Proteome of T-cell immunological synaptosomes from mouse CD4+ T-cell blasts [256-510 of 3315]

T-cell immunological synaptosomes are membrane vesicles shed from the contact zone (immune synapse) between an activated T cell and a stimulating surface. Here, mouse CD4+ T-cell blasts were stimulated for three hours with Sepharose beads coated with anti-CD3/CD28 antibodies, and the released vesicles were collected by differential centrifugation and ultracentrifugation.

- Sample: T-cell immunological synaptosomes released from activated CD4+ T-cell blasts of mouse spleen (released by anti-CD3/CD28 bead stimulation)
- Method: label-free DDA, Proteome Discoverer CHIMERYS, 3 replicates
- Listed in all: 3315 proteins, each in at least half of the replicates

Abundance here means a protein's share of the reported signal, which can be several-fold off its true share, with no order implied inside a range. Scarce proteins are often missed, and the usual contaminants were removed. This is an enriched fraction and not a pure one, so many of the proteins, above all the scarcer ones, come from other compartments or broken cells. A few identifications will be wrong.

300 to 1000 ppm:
{"gene name": "Abcb1b", "accession": "P06795", "known location": "cell membrane and apical cell membrane"}
{"gene name": "Abce1", "accession": "P61222", "known location": "cytoplasm and mitochondrion"}
{"gene name": "Abi1", "accession": "Q8CBW3", "known location": "cytoplasm and nucleus"}
{"gene name": "Actn1", "accession": "Q7TPR4", "known location": "cytoplasm and cytoskeleton"}
{"gene name": "Ahcy", "accession": "P50247", "known location": "cytoplasm and melanosome"}
{"gene name": "Akr1b1", "accession": "P45376", "known location": "cytoplasm"}
{"gene name": "Anapc1", "accession": "P53995", "known location": ""}
{"gene name": "Anxa5", "accession": "P48036", "known location": ""}
{"gene name": "Arhgap30", "accession": "Q640N3", "known location": "cytoplasmic vesicle"}
{"gene name": "Arhgap45", "accession": "Q3TBD2", "known location": "cytoplasm and cell projection"}
{"gene name": "Atp5f1a", "accession": "Q03265", "known location": "mitochondrion and cell membrane"}
{"gene name": "Cand1", "accession": "Q6ZQ38", "known location": "cytoplasm and nucleus"}
{"gene name": "Capg", "accession": "P24452", "known location": "nucleus and cytoplasm"}
{"gene name": "Cct2", "accession": "P80314", "known location": "cytoplasm"}
{"gene name": "Cct4", "accession": "P80315", "known location": "cytoplasm and melanosome"}
{"gene name": "Cct5", "accession": "P80316", "known location": "cytoplasm and cytoskeleton"}
{"gene name": "Cct6a", "accession": "P80317", "known location": "cytoplasm"}
{"gene name": "Cct7", "accession": "P80313", "known location": "cytoplasm"}
{"gene name": "Cd37", "accession": "Q61470", "known location": "cell membrane"}
{"gene name": "Cdc40", "accession": "Q9DC48", "known location": "nucleus"}
{"gene name": "Cep170", "accession": "Q6A065", "known location": "cytoplasm and cytoskeleton"}
{"gene name": "Cib1", "accession": "Q9Z0F4", "known location": "membrane and cell membrane"}
{"gene name": "Clcn3", "accession": "P51791", "known location": "cytoplasmic vesicle and secretory vesicle membrane"}
{"gene name": "Cndp2", "accession": "Q9D1A2", "known location": "cytoplasm"}
{"gene name": "Coro1b", "accession": "Q9WUM3", "known location": "cytoplasm and cytoskeleton"}
{"gene name": "Csrp1", "accession": "P97315", "known location": "nucleus"}
{"gene name": "Ehd3", "accession": "Q9QXY6", "known location": "recycling endosome membrane and cell membrane"}
{"gene name": "Esyt1", "accession": "Q3U7R1", "known location": "endoplasmic reticulum and cell membrane"}
{"gene name": "Esyt2", "accession": "Q3TZZ7", "known location": "cell membrane and endoplasmic reticulum"}
{"gene name": "Fkbp8", "accession": "O35465", "known location": "mitochondrion"}
{"gene name": "Gmfg", "accession": "Q9ERL7", "known location": ""}
{"gene name": "Golim4", "accession": "Q8BXA1", "known location": "Golgi and endosome membrane"}
{"gene name": "Grap2", "accession": "O89100", "known location": "nucleus and cytoplasm"}
{"gene name": "Gzmb", "accession": "P04187", "known location": "secreted and cytolytic granule"}
{"gene name": "H1-2", "accession": "P15864", "known location": "nucleus and chromosome"}
{"gene name": "Hras", "accession": "Q61411", "known location": "cell membrane and Golgi"}
{"gene name": "Hsp90b1", "accession": "P08113", "known location": "endoplasmic reticulum and sarcoplasmic reticulum lumen"}
{"gene name": "Icam1", "accession": "P13597", "known location": "membrane"}
{"gene name": "Ifitm3", "accession": "Q9CQW9", "known location": "cell membrane and late endosome membrane"}
{"gene name": "Il16", "accession": "O54824", "known location": "secreted and cytoplasm"}
{"gene name": "Inpp5d", "accession": "Q9ES52", "known location": "cytoplasm and cell membrane"}
{"gene name": "Itgb7", "accession": "P26011", "known location": "cell membrane"}
{"gene name": "Kit", "accession": "P05532", "known location": "cell membrane and cytoplasm"}
{"gene name": "Lcp2", "accession": "Q60787", "known location": "cytoplasm"}
{"gene name": "Lnpep", "accession": "Q8C129", "known location": "cell membrane and endomembrane system"}
{"gene name": "Ly75", "accession": "Q60767", "known location": "membrane"}
{"gene name": "Mapk14", "accession": "P47811", "known location": "cytoplasm and nucleus"}
{"gene name": "Mark2", "accession": "Q05512", "known location": "cell membrane and lateral cell membrane"}
{"gene name": "Mthfd1", "accession": "Q922D8", "known location": "cytoplasm"}
{"gene name": "Myo1c", "accession": "Q9WTI7", "known location": "cytoplasm and nucleus"}
{"gene name": "Ncstn", "accession": "P57716", "known location": "membrane and cytoplasmic vesicle membrane"}
{"gene name": "Ndufs3", "accession": "Q9DCT2", "known location": "mitochondrion"}
{"gene name": "Pacsin2", "accession": "Q9WVE8", "known location": "cytoplasm and cytoskeleton"}
{"gene name": "Pals2", "accession": "Q9JLB0", "known location": "membrane"}
{"gene name": "Park7", "accession": "Q99LX0", "known location": "cell membrane and cytoplasm"}
{"gene name": "Pgd", "accession": "Q9DCD0", "known location": "cytoplasm"}
{"gene name": "Plec", "accession": "Q9QXS1", "known location": "cytoplasm and cytoskeleton"}
{"gene name": "Plscr1", "accession": "Q9JJ00", "known location": "cell membrane and nucleus"}
{"gene name": "Ppp1r18", "accession": "Q8BQ30", "known location": "cytoplasm and cytoskeleton"}
{"gene name": "Prpf8", "accession": "Q99PV0", "known location": "nucleus"}
{"gene name": "Psat1", "accession": "Q99K85", "known location": ""}
{"gene name": "Ptpra", "accession": "P18052", "known location": "cell membrane and cell junction"}
{"gene name": "Rftn1", "accession": "Q6A0D4", "known location": "cell membrane and cytoplasm"}
{"gene name": "Rhof", "accession": "Q8BYP3", "known location": "cell membrane and cytoplasm"}
{"gene name": "Rpl12", "accession": "P35979", "known location": "cytoplasm"}
{"gene name": "Rpl13", "accession": "P47963", "known location": "cytoplasm"}
{"gene name": "Rpl13a", "accession": "P19253", "known location": "cytoplasm"}
{"gene name": "Rpl18", "accession": "P35980", "known location": "cytoplasm and cytosol"}
{"gene name": "Rpl18a", "accession": "P62717", "known location": "cytoplasm"}
{"gene name": "Rpl3", "accession": "P27659", "known location": "nucleus and nucleolus"}
{"gene name": "Rpl4", "accession": "Q9D8E6", "known location": "cytoplasm"}
{"gene name": "Rplp0", "accession": "P14869", "known location": "nucleus and cytoplasm"}
{"gene name": "Rps3a", "accession": "P97351", "known location": "cytoplasm and nucleus"}
{"gene name": "Rps8", "accession": "P62242", "known location": "cytoplasm and membrane"}
{"gene name": "Sec11a", "accession": "Q9R0P6", "known location": "endoplasmic reticulum"}
{"gene name": "Selplg", "accession": "Q62170", "known location": "cell membrane"}
{"gene name": "Sema4d", "accession": "O09126", "known location": "cell membrane"}
{"gene name": "Septin11", "accession": "Q8C1B7", "known location": "cytoplasm and cytoskeleton"}
{"gene name": "Sh3kbp1", "accession": "Q8R550", "known location": "cytoplasm and cytoskeleton"}
{"gene name": "Slc2a1", "accession": "P17809", "known location": "cell membrane and photoreceptor inner segment"}
{"gene name": "Slc39a8", "accession": "Q91W10", "known location": "cell membrane and apical cell membrane"}
{"gene name": "Slc6a6", "accession": "O35316", "known location": "cell membrane"}
{"gene name": "Sptbn1", "accession": "Q62261", "known location": "cytoplasm and cytoskeleton"}
{"gene name": "Stx4", "accession": "P70452", "known location": "cell membrane and cell projection"}
{"gene name": "Stxbp3", "accession": "Q60770", "known location": "cytoplasm and cytosol"}
{"gene name": "Syncrip", "accession": "Q7TMK9", "known location": "nucleus and nucleoplasm"}
{"gene name": "Taok3", "accession": "Q8BYC6", "known location": "cytoplasm and cell membrane"}
{"gene name": "Tbc1d10a", "accession": "P58802", "known location": "cell projection and microvillus"}
{"gene name": "Tcp1", "accession": "P11983", "known location": "cytoplasm and cytosol"}
{"gene name": "Tmem185b", "accession": "Q8R3R5", "known location": "membrane"}
{"gene name": "Trac", "accession": "P01849", "known location": "cell membrane"}
{"gene name": "Vars1", "accession": "Q9Z1Q9", "known location": ""}
{"gene name": "Vcp", "accession": "Q01853", "known location": "cytoplasm and cytosol"}
{"gene name": "Wasf2", "accession": "Q8BH43", "known location": "cytoplasm and cytoskeleton"}
{"gene name": "Ywhag", "accession": "P61982", "known location": "cytoplasm and cytosol"}

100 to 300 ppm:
{"symbol": "Ablim1", "accession": "Q8K4G5", "known location": "cytoplasm and cytoskeleton"}
{"symbol": "Alcam", "accession": "Q61490", "known location": "cell membrane and cell projection"}
{"symbol": "Ano6", "accession": "Q6P9J9", "known location": "cell membrane"}
{"symbol": "Ap1b1", "accession": "O35643", "known location": "cytoplasmic vesicle and clathrin-coated vesicle membrane"}
{"symbol": "Arf5", "accession": "P84084", "known location": "Golgi and cytoplasm"}
{"symbol": "Arhgap18", "accession": "Q8K0Q5", "known location": "cytoplasm"}
{"symbol": "Arpc1a", "accession": "Q9R0Q6", "known location": "cytoplasm and cytoskeleton"}
{"symbol": "Arpc5l", "accession": "Q9D898", "known location": "cytoplasm and cytoskeleton"}
{"symbol": "Arrdc1", "accession": "Q99KN1", "known location": "cell membrane"}
{"symbol": "Asap2", "accession": "Q7SIG6", "known location": "cytoplasm and Golgi"}
{"symbol": "Atp11b", "accession": "Q6DFW5", "known location": "recycling endosome membrane and early endosome"}
{"symbol": "Atp11c", "accession": "Q9QZW0", "known location": "cell membrane and endoplasmic reticulum"}
{"symbol": "Atp5f1b", "accession": "P56480", "known location": "mitochondrion"}
{"symbol": "Bin2", "accession": "D3Z6Q9", "known location": "cytoplasm and cell projection"}
{"symbol": "Btla", "accession": "Q7TSA3", "known location": "cell membrane"}
{"symbol": "Cad", "accession": "B2RQC6", "known location": "cytoplasm and nucleus"}
{"symbol": "Calm2", "accession": "P0DP27", "known location": "cytoplasm and cytoskeleton"}
{"symbol": "Calr", "accession": "P14211", "known location": "endoplasmic reticulum and cytoplasm"}
{"symbol": "Ccm2", "accession": "Q8K2Y9", "known location": "cytoplasm"}
{"symbol": "Cd84", "accession": "Q18PI6", "known location": "cell membrane"}
{"symbol": "Cdk1", "accession": "P11440", "known location": "nucleus and cytoplasm"}
{"symbol": "Cep55", "accession": "Q8BT07", "known location": "cytoplasm and cytoskeleton"}
{"symbol": "Chmp2a", "accession": "Q9DB34", "known location": "late endosome membrane and cytoplasm"}
{"symbol": "Clec2d", "accession": "Q91V08", "known location": "cell membrane"}
{"symbol": "Cnnm2", "accession": "Q3TWN3", "known location": "cell membrane"}
{"symbol": "Copa", "accession": "Q8CIE6", "known location": "cytoplasm and Golgi"}
{"symbol": "Copb1", "accession": "Q9JIF7", "known location": "cytoplasm and Golgi"}
{"symbol": "Copb2", "accession": "O55029", "known location": "cytoplasm and cytosol"}
{"symbol": "Copg1", "accession": "Q9QZE5", "known location": "cytoplasm and cytosol"}
{"symbol": "Cpne3", "accession": "Q8BT60", "known location": "nucleus and cytoplasm"}
{"symbol": "Cpsf2", "accession": "O35218", "known location": "nucleus"}
{"symbol": "Csnk1g1", "accession": "Q8BTH8", "known location": "cytoplasm"}
{"symbol": "Cyth1", "accession": "Q9QX11", "known location": "cell membrane and cytoplasm"}
{"symbol": "Dars1", "accession": "Q922B2", "known location": "cytoplasm"}
{"symbol": "Ddx3x", "accession": "Q62167", "known location": "cell membrane and nucleus"}
{"symbol": "Ddx5", "accession": "Q61656", "known location": "nucleus and nucleolus"}
{"symbol": "Def6", "accession": "Q8C2K1", "known location": "cytoplasm and cell membrane"}
{"symbol": "Dnaja2", "accession": "Q9QYJ0", "known location": "membrane"}
{"symbol": "Dnm2", "accession": "P39054", "known location": "cytoplasm and cytoskeleton"}
{"symbol": "Dstn", "accession": "Q9R0P5", "known location": ""}
{"symbol": "Dync1h1", "accession": "Q9JHU4", "known location": "cytoplasm and cytoskeleton"}
{"symbol": "Eef1d", "accession": "P57776", "known location": "nucleus"}
{"symbol": "Efhd2", "accession": "Q9D8Y0", "known location": "membrane raft"}
{"symbol": "Eml4", "accession": "Q3UMY5", "known location": "cytoplasm and cytoskeleton"}
{"symbol": "Erbin", "accession": "Q80TH2", "known location": "cell junction and hemidesmosome"}
{"symbol": "Evl", "accession": "P70429", "known location": "cytoplasm and cytoskeleton"}
{"symbol": "F2rl1", "accession": "P55086", "known location": "cell membrane"}
{"symbol": "Fdps", "accession": "Q920E5", "known location": "cytoplasm"}
{"symbol": "Fnbp1", "accession": "Q80TY0", "known location": "cytoplasm and cytoskeleton"}
{"symbol": "Gars1", "accession": "Q9CZD3", "known location": "cytoplasm and mitochondrion"}
{"symbol": "Gart", "accession": "Q64737", "known location": ""}
{"symbol": "Gimap3", "accession": "Q99MI6", "known location": "endoplasmic reticulum"}
{"symbol": "Gltp", "accession": "Q9JL62", "known location": "cytoplasm"}
{"symbol": "Glud1", "accession": "P26443", "known location": "mitochondrion and endoplasmic reticulum"}
{"symbol": "Gm12250", "accession": "Q0GUM3", "known location": "membrane and cytoplasmic vesicle membrane"}
{"symbol": "Gmfb", "accession": "Q9CQI3", "known location": ""}
{"symbol": "Grb2", "accession": "Q60631", "known location": "nucleus and cytoplasm"}
{"symbol": "Gvin1", "accession": "Q80SU7", "known location": "cytoplasm and cytosol"}
{"symbol": "Hnrnpu", "accession": "Q8VEK3", "known location": "nucleus and chromosome"}
{"symbol": "Hspa4", "accession": "Q61316", "known location": "cytoplasm"}
{"symbol": "Hspa5", "accession": "P20029", "known location": "endoplasmic reticulum and melanosome"}
{"symbol": "Hspd1", "accession": "P63038", "known location": "mitochondrion"}
{"symbol": "Hycc1", "accession": "Q6P9N1", "known location": "cytoplasm and cytosol"}
{"symbol": "Icos", "accession": "Q9WVS0", "known location": "cell membrane"}
{"symbol": "Igf2r", "accession": "Q07113", "known location": "Golgi and endosome membrane"}
{"symbol": "Iigp1", "accession": "Q9QZ85", "known location": "cytoplasm and nucleus"}
{"symbol": "Ilk", "accession": "O55222", "known location": "cell junction and focal adhesion"}
{"symbol": "Ist1", "accession": "Q9CX00", "known location": "cytoplasmic vesicle and cytoplasm"}
{"symbol": "Itch", "accession": "Q8C863", "known location": "cell membrane and cytoplasm"}
{"symbol": "Itk", "accession": "Q03526", "known location": "cytoplasm and nucleus"}
{"symbol": "Jaml", "accession": "Q80UL9", "known location": "cell membrane and cell junction"}
{"symbol": "Kdm5a", "accession": "Q3UXZ9", "known location": "nucleus and nucleolus"}
{"symbol": "Kpna6", "accession": "O35345", "known location": "cytoplasm"}
{"symbol": "Kpnb1", "accession": "P70168", "known location": "cytoplasm and nucleus"}
{"symbol": "Kras", "accession": "P32883", "known location": "cell membrane and endomembrane system"}
{"symbol": "Krit1", "accession": "Q6S5J6", "known location": "cytoplasm and cytoskeleton"}
{"symbol": "Lta4h", "accession": "P24527", "known location": "cytoplasm"}
{"symbol": "Mapre1", "accession": "Q61166", "known location": "cytoplasm and cytoskeleton"}
{"symbol": "Mettl16", "accession": "Q9CQG2", "known location": "nucleus and cytoplasm"}
{"symbol": "Mfge8", "accession": "P21956", "known location": "membrane and secreted"}
{"symbol": "Mob1b", "accession": "Q8BPB0", "known location": "cytoplasm and nucleus"}
{"symbol": "Notch1", "accession": "Q01705", "known location": "cell membrane and late endosome membrane"}
{"symbol": "Npm3", "accession": "Q9CPP0", "known location": "nucleus and nucleolus"}
{"symbol": "Nptn", "accession": "P97300", "known location": "cell membrane and postsynaptic density"}
{"symbol": "Nsdhl", "accession": "Q9R1J0", "known location": "endoplasmic reticulum and lipid droplet"}
{"symbol": "Nt5e", "accession": "Q61503", "known location": "cell membrane"}
{"symbol": "Ogn", "accession": "Q62000", "known location": "secreted and extracellular space"}
{"symbol": "P2rx7", "accession": "Q9Z1M0", "known location": "cell membrane"}
{"symbol": "Pabpc1", "accession": "P29341", "known location": "cytoplasm and stress granule"}
{"symbol": "Pag1", "accession": "Q3U1F9", "known location": "cell membrane"}
{"symbol": "Paics", "accession": "Q9DCL9", "known location": ""}
{"symbol": "Pdxk", "accession": "Q8K183", "known location": "cytoplasm and cytosol"}
{"symbol": "Pfkp", "accession": "Q9WUA3", "known location": "cytoplasm"}
{"symbol": "Ppp2r5a", "accession": "Q6PD03", "known location": "cytoplasm and nucleus"}
{"symbol": "Prdx6", "accession": "O08709", "known location": "cytoplasm and lysosome"}
{"symbol": "Prkacb", "accession": "P68181", "known location": "cytoplasm and cell membrane"}
{"symbol": "Prkcq", "accession": "Q02111", "known location": "cytoplasm and cell membrane"}
{"symbol": "Psmd9", "accession": "Q9CR00", "known location": ""}
{"symbol": "Psme1", "accession": "P97371", "known location": ""}
{"symbol": "Pttg1ip", "accession": "Q8R143", "known location": "cell membrane and cytoplasm"}
{"symbol": "Q8C708", "accession": "Q8C708", "known location": "membrane"}
{"symbol": "Rab1a", "accession": "P62821", "known location": "Golgi and endoplasmic reticulum"}
{"symbol": "Rab2a", "accession": "P53994", "known location": "endoplasmic reticulum and melanosome"}
{"symbol": "Rabep2", "accession": "Q91WG2", "known location": "cytoplasm and early endosome"}
{"symbol": "Rack1", "accession": "P68040", "known location": "cell membrane and cytoplasm"}
{"symbol": "Rala", "accession": "P63321", "known location": "cell membrane and cleavage furrow"}
{"symbol": "Rpl10", "accession": "Q6ZWV3", "known location": "cytoplasm"}
{"symbol": "Rpl11", "accession": "Q9CXW4", "known location": "nucleus and nucleolus"}
{"symbol": "Rpl14", "accession": "Q9CR57", "known location": "cytoplasm"}
{"symbol": "Rpl15", "accession": "Q9CZM2", "known location": "cytoplasm"}
{"symbol": "Rpl27", "accession": "P61358", "known location": "cytoplasm and cytosol"}
{"symbol": "Rpl27a", "accession": "P14115", "known location": "cytoplasm"}
{"symbol": "Rpl5", "accession": "P47962", "known location": "cytoplasm and nucleus"}
{"symbol": "Rpl9", "accession": "P51410", "known location": "cytoplasm"}
{"symbol": "Rps11", "accession": "P62281", "known location": "cytoplasm and nucleus"}
{"symbol": "Rps13", "accession": "P62301", "known location": "cytoplasm and nucleus"}
{"symbol": "Rps16", "accession": "P14131", "known location": "cytoplasm and nucleus"}
{"symbol": "Rps18", "accession": "P62270", "known location": "cytoplasm"}
{"symbol": "Rps6", "accession": "P62754", "known location": "cytoplasm and nucleus"}
{"symbol": "Rps6ka3", "accession": "P18654", "known location": "nucleus and cytoplasm"}
{"symbol": "Rpsa", "accession": "P14206", "known location": "cell membrane and cytoplasm"}
{"symbol": "Satb1", "accession": "Q60611", "known location": "nucleus and pml body"}
{"symbol": "Septin7", "accession": "O55131", "known location": "cytoplasm and chromosome"}
{"symbol": "Septin9", "accession": "Q80UG5", "known location": "cytoplasm and cytoskeleton"}
{"symbol": "Serinc3", "accession": "Q9QZI9", "known location": "cell membrane and Golgi"}
{"symbol": "Shmt2", "accession": "Q9CZN7", "known location": "mitochondrion and cytoplasm"}
{"symbol": "Sipa1", "accession": "P46062", "known location": "nucleus and cytoplasm"}
{"symbol": "Skap1", "accession": "Q3UUV5", "known location": "cytoplasm and nucleus"}
{"symbol": "Slamf1", "accession": "Q9QUM4", "known location": "cell membrane"}
{"symbol": "Slamf6", "accession": "Q9ET39", "known location": "cell membrane"}
{"symbol": "Slc2a3", "accession": "P32037", "known location": "cell membrane and perikaryon"}
{"symbol": "Snx2", "accession": "Q9CWK8", "known location": "early endosome membrane and cell projection"}
{"symbol": "Snx6", "accession": "Q6P8X1", "known location": "early endosome membrane and cytoplasmic vesicle"}
{"symbol": "Sod1", "accession": "P08228", "known location": "cytoplasm and nucleus"}
{"symbol": "Sri", "accession": "Q6P069", "known location": "cytoplasm and sarcoplasmic reticulum membrane"}
{"symbol": "Stip1", "accession": "Q60864", "known location": "cytoplasm and nucleus"}
{"symbol": "Stk24", "accession": "Q99KH8", "known location": "cytoplasm and nucleus"}
{"symbol": "Stxbp2", "accession": "Q64324", "known location": ""}
{"symbol": "Sub1", "accession": "P11031", "known location": "nucleus"}
{"symbol": "Tbca", "accession": "P48428", "known location": "cytoplasm and cytoskeleton"}
{"symbol": "Tgtp2", "accession": "Q3T9E4", "known location": "cytoplasm and endoplasmic reticulum"}
{"symbol": "Themis", "accession": "Q8BGW0", "known location": "cytoplasm and nucleus"}
{"symbol": "Tk1", "accession": "P04184", "known location": "cytoplasm"}
{"symbol": "Tmc6", "accession": "Q7TN60", "known location": "endoplasmic reticulum"}
{"symbol": "Tmc8", "accession": "Q7TN58", "known location": "endoplasmic reticulum and Golgi"}
{"symbol": "Tmem30a", "accession": "Q8VEK0", "known location": "membrane and cell membrane"}
{"symbol": "Tnfaip8", "accession": "Q921Z5", "known location": "cytoplasm"}
{"symbol": "Tnik", "accession": "P83510", "known location": "nucleus and cytoplasm"}
{"symbol": "Trpv2", "accession": "Q9WTR1", "known location": "cell membrane and cytoplasm"}
{"symbol": "Tsg101", "accession": "Q61187", "known location": "cytoplasm and early endosome membrane"}
{"symbol": "Ttc7a", "accession": "Q8BGB2", "known location": "cytoplasm and cell membrane"}
{"symbol": "Txn", "accession": "P10639", "known location": "nucleus and cytoplasm"}
{"symbol": "Ube2n", "accession": "P61089", "known location": "nucleus and cytoplasm"}
{"symbol": "Vapb", "accession": "Q9QY76", "known location": "endoplasmic reticulum"}
{"symbol": "Vasp", "accession": "P70460", "known location": "cytoplasm and cytoskeleton"}
{"symbol": "Vav1", "accession": "P27870", "known location": ""}
{"symbol": "Vps28", "accession": "Q9D1C8", "known location": "cell membrane and late endosome membrane"}
{"symbol": "Vps4b", "accession": "P46467", "known location": "late endosome membrane"}
{"symbol": "Was", "accession": "P70315", "known location": "cytoplasm and cytoskeleton"}
{"symbol": "Xrn2", "accession": "Q9DBR1", "known location": "nucleus and nucleolus"}